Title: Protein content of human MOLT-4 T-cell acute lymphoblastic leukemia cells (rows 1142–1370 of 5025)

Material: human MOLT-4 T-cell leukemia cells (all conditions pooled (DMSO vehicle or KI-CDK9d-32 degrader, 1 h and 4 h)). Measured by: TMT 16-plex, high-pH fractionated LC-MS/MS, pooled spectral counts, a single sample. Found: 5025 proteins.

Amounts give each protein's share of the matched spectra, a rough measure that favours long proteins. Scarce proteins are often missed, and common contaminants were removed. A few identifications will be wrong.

rank	symbol	protein_name	abundance (%)
1142	ERAP2	Endoplasmic reticulum aminopeptidase 2	0.024
1143	BRD4	Bromodomain-containing protein 4	0.024
1144	GRAP2	GRB2-related adapter protein 2	0.024
1145	CD2BP2	CD2 antigen cytoplasmic tail-binding protein 2	0.024
1146	RAC2	Ras-related C3 botulinum toxin substrate 2	0.024
1147	ZW10	Centromere/kinetochore protein zw10 homolog	0.024
1148	SEC22B	Vesicle-trafficking protein SEC22b	0.024
1149	CLPB	Mitochondrial disaggregase	0.024
1150	TMOD3	Tropomodulin-3	0.024
1151	FKBP15	FK506-binding protein 15	0.024
1152	PDE12	2',5'-phosphodiesterase 12	0.024
1153	GOT1	Aspartate aminotransferase, cytoplasmic	0.024
1154	PSMD5	26S proteasome non-ATPase regulatory subunit 5	0.024
1155	PPM1A	Protein phosphatase 1A	0.023
1156	GAPVD1	GTPase-activating protein and VPS9 domain-containing protein 1	0.023
1157	ARHGAP45	Rho GTPase-activating protein 45	0.023
1158	SNRPA	U1 small nuclear ribonucleoprotein A	0.023
1159	IDI1	Isopentenyl-diphosphate Delta-isomerase 1	0.023
1160	ECI2	Enoyl-CoA delta isomerase 2	0.023
1161	UBE2I	SUMO-conjugating enzyme UBC9	0.023
1162	RNMT	mRNA cap guanine-N(7) methyltransferase	0.023
1163	CLPX	ATP-dependent clpX-like chaperone, mitochondrial	0.023
1164	SNRPE	Small nuclear ribonucleoprotein E	0.023
1165	NUTF2	Nuclear transport factor 2	0.023
1166	TERF2IP	Telomeric repeat-binding factor 2-interacting protein 1	0.023
1167	PPAT	Amidophosphoribosyltransferase	0.023
1168	DRG1	Developmentally-regulated GTP-binding protein 1	0.023
1169	FDPS	Farnesyl pyrophosphate synthase	0.023
1170	ROCK1	Rho-associated protein kinase 1	0.023
1171	PUM1	Pumilio homolog 1	0.023
1172	DAZAP1	DAZ-associated protein 1	0.023
1173	KIF2C	Kinesin-like protein KIF2C	0.023
1174	FAF1	FAS-associated factor 1	0.023
1175	JPT1	Jupiter microtubule associated homolog 1	0.023
1176	TACC1	Transforming acidic coiled-coil-containing protein 1	0.023
1177	IRF2BP1	Interferon regulatory factor 2-binding protein 1	0.023
1178	IPO9	Importin-9	0.023
1179	COX5A	Cytochrome c oxidase subunit 5A, mitochondrial	0.023
1180	MTHFD2	Bifunctional methylenetetrahydrofolate dehydrogenase/cyclohydrolase, mitochondrial	0.023
1181	COPG2	Coatomer subunit gamma-2	0.023
1182	PPP1R18	Phostensin	0.023
1183	MTDH	Protein LYRIC	0.023
1184	MOV10	Helicase MOV-10	0.023
1185	RBM6	RNA-binding protein 6	0.023
1186	IVNS1ABP	Influenza virus NS1A-binding protein	0.023
1187	CBFB	Core-binding factor subunit beta	0.023
1188	PMPCA	Mitochondrial-processing peptidase subunit alpha	0.023
1189	TSFM	Elongation factor Ts, mitochondrial	0.023
1190	DDAH2	Putative hydrolase DDAH2	0.023
1191	SEC24B	Protein transport protein Sec24B	0.023
1192	MAP7D1	MAP7 domain-containing protein 1	0.023
1193	BCAP31	B-cell receptor-associated protein 31	0.023
1194	CDV3	Protein CDV3 homolog	0.023
1195	UBE2K	Ubiquitin-conjugating enzyme E2 K	0.023
1196	ANP32E	Acidic leucine-rich nuclear phosphoprotein 32 family member E	0.023
1197	PRPF40A	Pre-mRNA-processing factor 40 homolog A	0.023
1198	MPP1	55 kDa erythrocyte membrane protein	0.023
1199	TRAF2	TNF receptor-associated factor 2	0.023
1200	TRIP12	E3 ubiquitin-protein ligase TRIP12	0.023
1201	HECTD1	E3 ubiquitin-protein ligase HECTD1	0.023
1202	PARP14	Protein mono-ADP-ribosyltransferase PARP14	0.023
1203	GTF3C1	General transcription factor 3C polypeptide 1	0.023
1204	PRRC1	Protein PRRC1	0.023
1205	GBP1	Guanylate-binding protein 1	0.022
1206	NUP107	Nuclear pore complex protein Nup107	0.022
1207	ZCCHC8	Zinc finger CCHC domain-containing protein 8	0.022
1208	OSBP	Oxysterol-binding protein 1	0.022
1209	PPP1R10	Serine/threonine-protein phosphatase 1 regulatory subunit 10	0.022
1210	SLC25A12	Electrogenic aspartate/glutamate antiporter SLC25A12, mitochondrial	0.022
1211	ALDH5A1	Succinate-semialdehyde dehydrogenase, mitochondrial	0.022
1212	IWS1	Protein IWS1 homolog	0.022
1213	DDX50	ATP-dependent RNA helicase DDX50	0.022
1214	GIT1	ARF GTPase-activating protein GIT1	0.022
1215	CSTF1	Cleavage stimulation factor subunit 1	0.022
1216	UBA3	NEDD8-activating enzyme E1 catalytic subunit	0.022
1217	EDF1	Endothelial differentiation-related factor 1	0.022
1218	METAP1	Methionine aminopeptidase 1	0.022
1219	RAB14	Ras-related protein Rab-14	0.022
1220	HSPBP1	Hsp70-binding protein 1	0.022
1221	NIT2	Omega-amidase NIT2	0.022
1222	SMARCAD1	SWI/SNF-related matrix-associated actin-dependent regulator of chromatin subfamily A containing DEAD/H box 1	0.022
1223	CUL4B	Cullin-4B	0.022
1224	AP2M1	AP-2 complex subunit mu	0.022
1225	EDC3	Enhancer of mRNA-decapping protein 3	0.022
1226	TPD52	Tumor protein D52	0.022
1227	GNAQ	Guanine nucleotide-binding protein G(q) subunit alpha	0.022
1228	ECHS1	Enoyl-CoA hydratase, mitochondrial	0.022
1229	EHMT1	Histone-lysine N-methyltransferase EHMT1	0.022
1230	FERMT3	Fermitin family homolog 3	0.022
1231	TXLNG	Gamma-taxilin	0.022
1232	CHEK1	Serine/threonine-protein kinase Chk1	0.022
1233	ZC3H14	Zinc finger CCCH domain-containing protein 14	0.022
1234	H1-10	Histone H1.10	0.022
1235	TRMT1	tRNA (guanine(26)-N(2))-dimethyltransferase	0.022
1236	PRPF31	U4/U6 small nuclear ribonucleoprotein Prp31	0.022
1237	PUS1	Pseudouridylate synthase 1 homolog	0.022
1238	PSMB5	Proteasome subunit beta type-5	0.022
1239	SLC25A5	ADP/ATP translocase 2	0.022
1240	RPL38	Large ribosomal subunit protein eL38	0.022
1241	GTF3C5	General transcription factor 3C polypeptide 5	0.022
1242	SEH1L	Nucleoporin SEH1	0.022
1243	UQCRFS1	Cytochrome b-c1 complex subunit Rieske, mitochondrial	0.022
1244	PDCD5	Programmed cell death protein 5	0.022
1245	GTPBP4	GTP-binding protein 4	0.022
1246	UBE2N	Ubiquitin-conjugating enzyme E2 N	0.022
1247	MDN1	Midasin	0.022
1248	PLPBP	Pyridoxal phosphate homeostasis protein	0.022
1249	SUGT1	Protein SGT1 homolog	0.022
1250	DPF2	Zinc finger protein ubi-d4	0.022
1251	ATP5IF1	ATPase inhibitor, mitochondrial	0.022
1252	PTK7	Inactive tyrosine-protein kinase 7	0.022
1253	CIP2A	Protein CIP2A	0.022
1254	XPO7	Exportin-7	0.022
1255	HDAC2	Histone deacetylase 2	0.022
1256	ARPC3	Actin-related protein 2/3 complex subunit 3	0.022
1257	UBXN1	UBX domain-containing protein 1	0.022
1258	SDHB	Succinate dehydrogenase [ubiquinone] iron-sulfur subunit, mitochondrial	0.022
1259	PABPC4	Polyadenylate-binding protein 4	0.022
1260	SCAF8	SR-related and CTD-associated factor 8	0.022
1261	NCOR1	Nuclear receptor corepressor 1	0.022
1262	MYO1B	Unconventional myosin-Ib	0.022
1263	STK4	Serine/threonine-protein kinase 4	0.022
1264	PFDN6	Prefoldin subunit 6	0.022
1265	BTAF1	TATA-binding protein-associated factor 172	0.022
1266	YY1	Transcriptional repressor protein YY1	0.022
1267	DDOST	Dolichyl-diphosphooligosaccharide--protein glycosyltransferase 48 kDa subunit	0.022
1268	RFC3	Replication factor C subunit 3	0.022
1269	RPL36A	Large ribosomal subunit protein eL42	0.022
1270	PHF5A	PHD finger-like domain-containing protein 5A	0.022
1271	BAG2	BAG family molecular chaperone regulator 2	0.022
1272	PPIL4	Peptidyl-prolyl cis-trans isomerase-like 4	0.022
1273	YTHDF2	YTH domain-containing family protein 2	0.022
1274	SUGP2	SURP and G-patch domain-containing protein 2	0.022
1275	MARCKSL1	MARCKS-related protein	0.022
1276	CIRBP	Cold-inducible RNA-binding protein	0.022
1277	RTN4	Reticulon-4	0.022
1278	NUP88	Nuclear pore complex protein Nup88	0.022
1279	ANKLE2	Ankyrin repeat and LEM domain-containing protein 2	0.022
1280	ZNF512B	Zinc finger protein 512B	0.022
1281	CRNKL1	Crooked neck-like protein 1	0.022
1282	ESF1	ESF1 homolog	0.022
1283	PSMB7	Proteasome subunit beta type-7	0.022
1284	RFC5	Replication factor C subunit 5	0.022
1285	OGDH	2-oxoglutarate dehydrogenase complex component E1	0.022
1286	PRPSAP2	Phosphoribosyl pyrophosphate synthase-associated protein 2	0.022
1287	MCTS1	Malignant T-cell-amplified sequence 1	0.022
1288	CASP6	Caspase-6	0.022
1289	ELOC	Elongin-C	0.022
1290	UBE2V2	Ubiquitin-conjugating enzyme E2 variant 2	0.022
1291	VPS13C	Intermembrane lipid transfer protein VPS13C	0.022
1292	PLAA	Phospholipase A-2-activating protein	0.022
1293	FKBP3	Peptidyl-prolyl cis-trans isomerase FKBP3	0.022
1294	EZH2	Histone-lysine N-methyltransferase EZH2	0.022
1295	PITRM1	Presequence protease, mitochondrial	0.022
1296	CUL1	Cullin-1	0.022
1297	RFC2	Replication factor C subunit 2	0.022
1298	DNM1L	Dynamin-1-like protein	0.022
1299	LRRFIP1	Leucine-rich repeat flightless-interacting protein 1	0.022
1300	EIF6	Eukaryotic translation initiation factor 6	0.022
1301	ERG	Transcriptional regulator ERG	0.022
1302	BOP1	Ribosome biogenesis protein BOP1	0.022
1303	MYO9B	Unconventional myosin-IXb	0.022
1304	HSPA14	Heat shock 70 kDa protein 14	0.022
1305	WAS	Actin nucleation-promoting factor WAS	0.022
1306	ZPR1	Zinc finger protein ZPR1	0.022
1307	ZMYM2	Zinc finger MYM-type protein 2	0.022
1308	USP47	Ubiquitin carboxyl-terminal hydrolase 47	0.022
1309	AARSD1	Alanyl-tRNA editing protein Aarsd1	0.022
1310	PAF1	RNA polymerase II-associated factor 1 homolog	0.022
1311	TOR1AIP1	Torsin-1A-interacting protein 1	0.022
1312	GNAS	Guanine nucleotide-binding protein G(s) subunit alpha isoforms short	0.022
1313	IMPA1	Inositol monophosphatase 1	0.022
1314	SNAP29	Synaptosomal-associated protein 29	0.022
1315	EIF3G	Eukaryotic translation initiation factor 3 subunit G	0.022
1316	NUP188	Nucleoporin NUP188	0.022
1317	NUP160	Nuclear pore complex protein Nup160	0.022
1318	KLC1	Kinesin light chain 1	0.022
1319	PFKM	ATP-dependent 6-phosphofructokinase, muscle type	0.022
1320	EFL1	Elongation factor-like GTPase 1	0.022
1321	HLTF	Helicase-like transcription factor	0.021
1322	RABEP1	Rab GTPase-binding effector protein 1	0.021
1323	LAS1L	Ribosomal biogenesis protein LAS1L	0.021
1324	CNPY2	Protein canopy homolog 2	0.021
1325	DIS3	Exosome complex exonuclease RRP44	0.021
1326	CHMP1A	Charged multivesicular body protein 1a	0.021
1327	TRMT6	tRNA (adenine(58)-N(1))-methyltransferase non-catalytic subunit TRM6	0.021
1328	IARS2	Isoleucine--tRNA ligase, mitochondrial	0.021
1329	SETD2	Histone-lysine N-methyltransferase SETD2	0.021
1330	PUS7	Pseudouridylate synthase 7 homolog	0.021
1331	EP400	E1A-binding protein p400	0.021
1332	DDX51	ATP-dependent RNA helicase DDX51	0.021
1333	EPB41	Protein 4.1	0.021
1334	RRP9	U3 small nucleolar RNA-interacting protein 2	0.021
1335	NOP2	28S rRNA (cytosine(4447)-C(5))-methyltransferase	0.021
1336	NOTCH1	Neurogenic locus notch homolog protein 1	0.021
1337	PDXDC1	Pyridoxal-dependent decarboxylase domain-containing protein 1	0.021
1338	PPME1	Protein phosphatase methylesterase 1	0.021
1339	NLE1	Notchless protein homolog 1	0.021
1340	NIPSNAP1	Protein NipSnap homolog 1	0.021
1341	OXSR1	Serine/threonine-protein kinase OSR1	0.021
1342	KPNA3	Importin subunit alpha-4	0.021
1343	PCYT2	Ethanolamine-phosphate cytidylyltransferase	0.021
1344	ACAD9	Complex I assembly factor ACAD9, mitochondrial	0.021
1345	SEMA4D	Semaphorin-4D	0.021
1346	CAPG	Macrophage-capping protein	0.021
1347	NCAPH	Condensin complex subunit 2	0.021
1348	UBE2M	NEDD8-conjugating enzyme Ubc12	0.021
1349	XPNPEP1	Xaa-Pro aminopeptidase 1	0.021
1350	CHERP	Calcium homeostasis endoplasmic reticulum protein	0.021
1351	WTAP	Pre-mRNA-splicing regulator WTAP	0.021
1352	PPP2R5D	Serine/threonine-protein phosphatase 2A 56 kDa regulatory subunit delta isoform	0.021
1353	ARFGAP1	ADP-ribosylation factor GTPase-activating protein 1	0.021
1354	RANBP9	Ran-binding protein 9	0.021
1355	PSPH	Phosphoserine phosphatase	0.021
1356	MAPRE2	Microtubule-associated protein RP/EB family member 2	0.021
1357	ATP5PF	ATP synthase peripheral stalk subunit F6, mitochondrial	0.021
1358	DFFA	DNA fragmentation factor subunit alpha	0.021
1359	BUD31	Protein BUD31 homolog	0.021
1360	UFD1	Ubiquitin recognition factor in ER-associated degradation protein 1	0.021
1361	NUCKS1	Nuclear ubiquitous casein and cyclin-dependent kinase substrate 1	0.021
1362	CSTF3	Cleavage stimulation factor subunit 3	0.021
1363	ETF1	Eukaryotic peptide chain release factor subunit 1	0.021
1364	GNPDA1	Glucosamine-6-phosphate deaminase 1	0.021
1365	GRK2	Beta-adrenergic receptor kinase 1	0.021
1366	CD38	ADP-ribosyl cyclase/cyclic ADP-ribose hydrolase 1	0.021
1367	RRP12	RRP12-like protein	0.021
1368	CIAPIN1	Anamorsin	0.021
1369	ILKAP	Integrin-linked kinase-associated serine/threonine phosphatase 2C	0.021
1370	PPP4R2	Serine/threonine-protein phosphatase 4 regulatory subunit 2	0.021